Title: ABC-type xenobiotic transporter (LOC100793361) in Glycine max

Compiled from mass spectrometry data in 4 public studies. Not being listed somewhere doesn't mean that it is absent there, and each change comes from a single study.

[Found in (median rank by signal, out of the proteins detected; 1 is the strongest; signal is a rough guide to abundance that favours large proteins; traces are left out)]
  leaf | rank 1400 of 4500 (2 studies, 840 to 2000)
  alternative protein food | rank 1600 of 4300 (1 study)
  root | rank 3600 of 5500 (1 study)

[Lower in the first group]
  flooding (2 days) vs non-flooded, in wild type — roots including hypocotyl of 4-day-old soybean seedlings, cultivar Enrei — 3.2× (n=3)
  flooding (2 days) vs non-flooded, in mutant line — roots including hypocotyl of 4-day-old soybean seedlings, flooding-tolerant mutant line — 3.4× (n=3)